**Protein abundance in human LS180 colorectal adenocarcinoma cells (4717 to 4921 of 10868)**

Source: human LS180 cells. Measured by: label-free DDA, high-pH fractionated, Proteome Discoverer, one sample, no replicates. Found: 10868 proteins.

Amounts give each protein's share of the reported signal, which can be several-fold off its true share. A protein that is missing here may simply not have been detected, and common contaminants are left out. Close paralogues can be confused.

rank	gene	accession	protein	abundance (ppm)
4717	PHLDB1	Q86UU1	Pleckstrin homology-like domain family B member 1	18
4718	ELMO2	Q96JJ3	Engulfment and cell motility protein 2	18
4719	LGALS8	O00214	Galectin-8	18
4720	ACAP3	Q96P50	Arf-GAP with coiled-coil, ANK repeat and PH domain-containing protein 3	18
4721	GABARAP	O95166	Gamma-aminobutyric acid receptor-associated protein	18
4722	MRPL10	Q7Z7H8	Large ribosomal subunit protein uL10m	18
4723	FBXO30	Q8TB52	F-box only protein 30	18
4724	MRPL42	Q9Y6G3	Large ribosomal subunit protein mL42	18
4725	METTL14	Q9HCE5	N(6)-adenosine-methyltransferase non-catalytic subunit METTL14	18
4726	TFAP4	Q01664	Transcription factor AP-4	18
4727	TAGLN	Q01995	Transgelin	18
4728	OARD1	Q9Y530	ADP-ribose glycohydrolase OARD1	18
4729	B3GAT3	O94766	Galactosylgalactosylxylosylprotein 3-beta-glucuronosyltransferase 3	18
4730	POLR3F	Q9H1D9	DNA-directed RNA polymerase III subunit RPC6	18
4731	ASCC1	Q8N9N2	Activating signal cointegrator 1 complex subunit 1	18
4732	BIRC2	Q13490	Baculoviral IAP repeat-containing protein 2	18
4733	LRCH3	Q96II8	DISP complex protein LRCH3	18
4734	MAPKAPK2	P49137	MAP kinase-activated protein kinase 2	18
4735	ZNF609	O15014	Zinc finger protein 609	18
4736	HMCES	Q96FZ2	Abasic site processing protein HMCES	18
4737	TULP4	Q9NRJ4	Tubby-related protein 4	18
4738	CTDSPL2	Q05D32	CTD small phosphatase-like protein 2	18
4739	ECSIT	Q9BQ95	Evolutionarily conserved signaling intermediate in Toll pathway, mitochondrial	18
4740	CAAP1	Q9H8G2	Caspase activity and apoptosis inhibitor 1	18
4741	CEP55	Q53EZ4	Centrosomal protein of 55 kDa	18
4742	DYNLT1	P63172	Dynein light chain Tctex-type 1	18
4743	PECR	Q9BY49	Peroxisomal trans-2-enoyl-CoA reductase	18
4744	MEAK7	Q6P9B6	MTOR-associated protein MEAK7	18
4745	TTK	P33981	Dual specificity protein kinase TTK	18
4746	MBLAC2	Q68D91	Acyl-coenzyme A thioesterase MBLAC2	18
4747	TENT4B	Q8NDF8	Terminal nucleotidyltransferase 4B	18
4748	WDR7	Q9Y4E6	WD repeat-containing protein 7	18
4749	TESC	Q96BS2	Calcineurin B homologous protein 3	18
4750	MAP2K7	O14733	Dual specificity mitogen-activated protein kinase kinase 7	18
4751	ICMT	O60725	Protein-S-isoprenylcysteine O-methyltransferase	18
4752	STN1	Q9H668	CST complex subunit STN1	18
4753	DNAJB4	Q9UDY4	DnaJ homolog subfamily B member 4	18
4754	MTIF3	Q9H2K0	Translation initiation factor IF-3, mitochondrial	18
4755	PPP1R13B	Q96KQ4	Apoptosis-stimulating of p53 protein 1	18
4756	CISD3	P0C7P0	CDGSH iron-sulfur domain-containing protein 3, mitochondrial	18
4757	SYTL2	Q9HCH5	Synaptotagmin-like protein 2	18
4758	SNIP1	Q8TAD8	Smad nuclear-interacting protein 1	18
4759	ABLIM2	Q6H8Q1	Actin-binding LIM protein 2	18
4760	NAAA	Q02083	N-acylethanolamine-hydrolyzing acid amidase	18
4761	YBX2	Q9Y2T7	Y-box-binding protein 2	18
4762	GTF2H3	Q13889	General transcription factor IIH subunit 3	18
4763	MIB1	Q86YT6	E3 ubiquitin-protein ligase MIB1	18
4764	ATG2B	Q96BY7	Autophagy-related protein 2 homolog B	18
4765	TRAF6	Q9Y4K3	TNF receptor-associated factor 6	18
4766	KATNA1	O75449	Katanin p60 ATPase-containing subunit A1	18
4767	UNC119B	A6NIH7	Protein unc-119 homolog B	18
4768	NAGLU	P54802	Alpha-N-acetylglucosaminidase	18
4769	CNOT4	O95628	CCR4-NOT transcription complex subunit 4	18
4770	ZCCHC17	Q9NP64	Zinc finger CCHC domain-containing protein 17	18
4771	PGM2L1	Q6PCE3	Glucose 1,6-bisphosphate synthase	18
4772	TUBGCP6	Q96RT7	Gamma-tubulin complex component 6	18
4773	PPP1R12C	Q9BZL4	Protein phosphatase 1 regulatory subunit 12C	18
4774	TRAPPC5	Q8IUR0	Trafficking protein particle complex subunit 5	18
4775	GM2A	P17900	Ganglioside GM2 activator	18
4776	USP28	Q96RU2	Ubiquitin carboxyl-terminal hydrolase 28	18
4777	HECTD4	Q9Y4D8	Probable E3 ubiquitin-protein ligase HECTD4	18
4778	MRPL51	Q4U2R6	Large ribosomal subunit protein mL51	18
4779	RFX1	P22670	MHC class II regulatory factor RFX1	18
4780	METTL5	Q9NRN9	rRNA N(6)-adenosine-methyltransferase METTL5	18
4781	UTP3	Q9NQZ2	Something about silencing protein 10	18
4782	RDH10	Q8IZV5	Retinol dehydrogenase 10	18
4783	CDA	P32320	Cytidine deaminase	18
4784	PAPOLG	Q9BWT3	Poly(A) polymerase gamma	18
4785	PHF8	Q9UPP1	Histone lysine demethylase PHF8	18
4786	QKI	Q96PU8	KH domain-containing RNA-binding protein QKI	18
4787	YEATS2	Q9ULM3	YEATS domain-containing protein 2	18
4788	RANBP10	Q6VN20	Ran-binding protein 10	18
4789	RAB12	Q6IQ22	Ras-related protein Rab-12	18
4790	SORT1	Q99523	Sortilin	18
4791	CORO2A	Q92828	Coronin-2A	18
4792	ARSA	P15289	Arylsulfatase A	18
4793	TMA16	Q96EY4	Translation machinery-associated protein 16	18
4794	MMGT1	Q8N4V1	ER membrane protein complex subunit 5	18
4795	PRKAB1	Q9Y478	5'-AMP-activated protein kinase subunit beta-1	18
4796	TMEM201	Q5SNT2	Transmembrane protein 201	18
4797	SECISBP2	Q96T21	Selenocysteine insertion sequence-binding protein 2	18
4798	ATP5MF	P56134	ATP synthase F(0) complex subunit f, mitochondrial	18
4799	GULP1	Q9UBP9	PTB domain-containing engulfment adapter protein 1	18
4800	GET4	Q7L5D6	Golgi to ER traffic protein 4 homolog	18
4801	POLR1D	P0DPB6	DNA-directed RNA polymerases I and III subunit RPAC2	18
4802	PI4KB	Q9UBF8	Phosphatidylinositol 4-kinase beta	18
4803	PIK3CB	P42338	Phosphatidylinositol 4,5-bisphosphate 3-kinase catalytic subunit beta isoform	18
4804	NGLY1	Q96IV0	Peptide-N(4)-(N-acetyl-beta-glucosaminyl)asparagine amidase	18
4805	CHD9	Q3L8U1	Chromodomain-helicase-DNA-binding protein 9	18
4806	DPH1	Q9BZG8	2-(3-amino-3-carboxypropyl)histidine synthase subunit 1	18
4807	TMEM64	Q6YI46	Transmembrane protein 64	18
4808	PITPNM1	O00562	Membrane-associated phosphatidylinositol transfer protein 1	18
4809	GGPS1	O95749	Geranylgeranyl pyrophosphate synthase	18
4810	STXBP6	Q8NFX7	Syntaxin-binding protein 6	18
4811	KIFAP3	Q92845	Kinesin-associated protein 3	18
4812	KIF3B	O15066	Kinesin-like protein KIF3B	18
4813	CYFIP2	Q96F07	Cytoplasmic FMR1-interacting protein 2	18
4814	VPS37A	Q8NEZ2	Vacuolar protein sorting-associated protein 37A	18
4815	ARMH3	Q5T2E6	Armadillo-like helical domain-containing protein 3	18
4816	FHIT	P49789	Bis(5'-adenosyl)-triphosphatase	18
4817	MTMR12	Q9C0I1	Myotubularin-related protein 12	18
4818	ALMS1	Q8TCU4	Centrosome-associated protein ALMS1	18
4819	POLR2L	P62875	DNA-directed RNA polymerases I, II, and III subunit RPABC5	18
4820	PKN1	Q16512	Serine/threonine-protein kinase N1	18
4821	ZBTB38	Q8NAP3	Zinc finger and BTB domain-containing protein 38	18
4822	DFFB	O76075	DNA fragmentation factor subunit beta	18
4823	GINS3	Q9BRX5	DNA replication complex GINS protein PSF3	17
4824	NCAPH2	Q6IBW4	Condensin-2 complex subunit H2	17
4825	CCDC91	Q7Z6B0	Coiled-coil domain-containing protein 91	17
4826	TPRKB	Q9Y3C4	EKC/KEOPS complex subunit TPRKB	17
4827	ASXL2	Q76L83	Putative Polycomb group protein ASXL2	17
4828	RIMOC1	A6NDU8	RAB7A-interacting MON1-CCZ1 complex subunit 1	17
4829	PI4K2B	Q8TCG2	Phosphatidylinositol 4-kinase type 2-beta	17
4830	RFT1	Q96AA3	Man(5)GlcNAc(2)-PP-dolichol translocation protein RFT1	17
4831	GBA2	Q9HCG7	Non-lysosomal glucosylceramidase	17
4832	PRNP	P04156	Major prion protein	17
4833	SLC38A10	Q9HBR0	Solute carrier family 38 member 10	17
4834	TMEM9B	Q9NQ34	Transmembrane protein 9B	17
4835	AMOT	Q4VCS5	Angiomotin	17
4836	SERPINB9	P50453	Serpin B9	17
4837	ARHGEF10	O15013	Rho guanine nucleotide exchange factor 10	17
4838	PRPF18	Q99633	Pre-mRNA-splicing factor 18	17
4839	MALT1	Q9UDY8	Mucosa-associated lymphoid tissue lymphoma translocation protein 1	17
4840	GDAP2	Q9NXN4	Ganglioside-induced differentiation-associated protein 2	17
4841	RABEPK	Q7Z6M1	Rab9 effector protein with kelch motifs	17
4842	HEATR6	Q6AI08	HEAT repeat-containing protein 6	17
4843	LIAS	O43766	Lipoyl synthase, mitochondrial	17
4844	KTI12	Q96EK9	Protein KTI12 homolog	17
4845	HTRA2	O43464	Serine protease HTRA2, mitochondrial	17
4846	MAPK9	P45984	Mitogen-activated protein kinase 9	17
4847	ALDH1A2	O94788	Retinal dehydrogenase 2	17
4848	HAUS1	Q96CS2	HAUS augmin-like complex subunit 1	17
4849	MTG1	Q9BT17	Mitochondrial ribosome-associated GTPase 1	17
4850	PSMB10	P40306	Proteasome subunit beta type-10	17
4851	KLHL7	Q8IXQ5	Kelch-like protein 7	17
4852	C5orf24	Q7Z6I8	UPF0461 protein C5orf24	17
4853	NF2	P35240	Merlin	17
4854	PAFAH2	Q99487	Platelet-activating factor acetylhydrolase 2, cytoplasmic	17
4855	ALG2	Q9H553	Alpha-1,3/1,6-mannosyltransferase ALG2	17
4856	CKAP2	Q8WWK9	Cytoskeleton-associated protein 2	17
4857	COMMD10	Q9Y6G5	COMM domain-containing protein 10	17
4858	SPRY2	O43597	Protein sprouty homolog 2	17
4859	RIOK2	Q9BVS4	Serine/threonine-protein kinase RIO2	17
4860	C19orf53	Q9UNZ5	Leydig cell tumor 10 kDa protein homolog	17
4861	TREX1	Q9NSU2	Three-prime repair exonuclease 1	17
4862	JUNB	P17275	Transcription factor JunB	17
4863	NSRP1	Q9H0G5	Nuclear speckle splicing regulatory protein 1	17
4864	CD320	Q9NPF0	CD320 antigen	17
4865	HOMER3	Q9NSC5	Homer protein homolog 3	17
4866	AP3M2	P53677	AP-3 complex subunit mu-2	17
4867	GMEB1	Q9Y692	Glucocorticoid modulatory element-binding protein 1	17
4868	MLPH	Q9BV36	Melanophilin	17
4869	MRTFA	Q969V6	Myocardin-related transcription factor A	17
4870	DYNC2H1	Q8NCM8	Cytoplasmic dynein 2 heavy chain 1	17
4871	PRDM10	Q9NQV6	PR domain zinc finger protein 10	17
4872	PRUNE1	Q86TP1	Exopolyphosphatase PRUNE1	17
4873	NFKBIB	Q15653	NF-kappa-B inhibitor beta	17
4874	FCSK	Q8N0W3	L-fucose kinase	17
4875	DAXX	Q9UER7	Death domain-associated protein 6	17
4876	WDR45	Q9Y484	WD repeat domain phosphoinositide-interacting protein 4	17
4877	GINS1	Q14691	DNA replication complex GINS protein PSF1	17
4878	STAM2	O75886	Signal transducing adapter molecule 2	17
4879	MED25	Q71SY5	Mediator of RNA polymerase II transcription subunit 25	17
4880	SAAL1	Q96ER3	Protein SAAL1	17
4881	MKNK1	Q9BUB5	MAP kinase-interacting serine/threonine-protein kinase 1	17
4882	RNF25	Q96BH1	E3 ubiquitin-protein ligase RNF25	17
4883	TP53RK	Q96S44	EKC/KEOPS complex subunit TP53RK	17
4884	SMCR8	Q8TEV9	Guanine nucleotide exchange protein SMCR8	17
4885	OSBPL5	Q9H0X9	Oxysterol-binding protein-related protein 5	17
4886	WDFY3	Q8IZQ1	WD repeat and FYVE domain-containing protein 3	17
4887	RBM42	Q9BTD8	RNA-binding protein 42	17
4888	SENP1	Q9P0U3	Sentrin-specific protease 1	17
4889	GALNT6	Q8NCL4	Polypeptide N-acetylgalactosaminyltransferase 6	17
4890	FLYWCH2	Q96CP2	FLYWCH family member 2	17
4891	NOL12	Q9UGY1	Nucleolar protein 12	17
4892	SYNJ2	O15056	Synaptojanin-2	17
4893	CNOT11	Q9UKZ1	CCR4-NOT transcription complex subunit 11	17
4894	DHRS3	O75911	Short-chain dehydrogenase/reductase 3	17
4895	DNAJB6	O75190	DnaJ homolog subfamily B member 6	17
4896	KCTD3	Q9Y597	BTB/POZ domain-containing protein KCTD3	17
4897	GAMT	Q14353	Guanidinoacetate N-methyltransferase	17
4898	ZNF451	Q9Y4E5	E3 SUMO-protein ligase ZNF451	17
4899	MPHOSPH6	Q99547	M-phase phosphoprotein 6	17
4900	ZYG11B	Q9C0D3	Protein zyg-11 homolog B	17
4901	PDE6D	O43924	Retinal rod rhodopsin-sensitive cGMP 3',5'-cyclic phosphodiesterase subunit delta	17
4902	ARHGEF3	Q9NR81	Rho guanine nucleotide exchange factor 3	17
4903	SULT1A4	P0DMN0	Sulfotransferase 1A4	17
4904	WDR76	Q9H967	WD repeat-containing protein 76	17
4905	BRCA1	P38398	Breast cancer type 1 susceptibility protein	17
4906	SFXN4	Q6P4A7	Sideroflexin-4	17
4907	ZNRF2	Q8NHG8	E3 ubiquitin-protein ligase ZNRF2	17
4908	TCEAL4	Q96EI5	Transcription elongation factor A protein-like 4	17
4909	SIPA1	Q96FS4	Signal-induced proliferation-associated protein 1	17
4910	TIMM10	P62072	Mitochondrial import inner membrane translocase subunit Tim10	17
4911	GSE1	Q14687	Genetic suppressor element 1	17
4912	FRA10AC1	Q70Z53	Protein FRA10AC1	17
4913	BEND3	Q5T5X7	BEN domain-containing protein 3	17
4914	SFXN2	Q96NB2	Sideroflexin-2	17
4915	CHCHD1	Q96BP2	Small ribosomal subunit protein mS37	17
4916	CTU2	Q2VPK5	Cytoplasmic tRNA 2-thiolation protein 2	17
4917	CTU1	Q7Z7A3	Cytoplasmic tRNA 2-thiolation protein 1	17
4918	ATP13A3	Q9H7F0	Polyamine-transporting ATPase 13A3	17
4919	NECAP1	Q8NC96	Adaptin ear-binding coat-associated protein 1	17
4920	DPY19L1	Q2PZI1	Protein C-mannosyl-transferase DPY19L1	17
4921	BACH1	O14867	Transcription regulator protein BACH1	17